== Felis catus Myosin tail domain-containing protein (CGNL1) ==

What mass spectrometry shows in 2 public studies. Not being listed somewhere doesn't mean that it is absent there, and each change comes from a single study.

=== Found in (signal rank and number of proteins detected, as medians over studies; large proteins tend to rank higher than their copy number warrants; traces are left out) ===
* renal medulla [no. 1100 of 2400 (1 study)]
* skeletal muscle [no. 1300 of 2100 (1 study)]
* renal cortex [no. 1800 of 2600 (1 study)]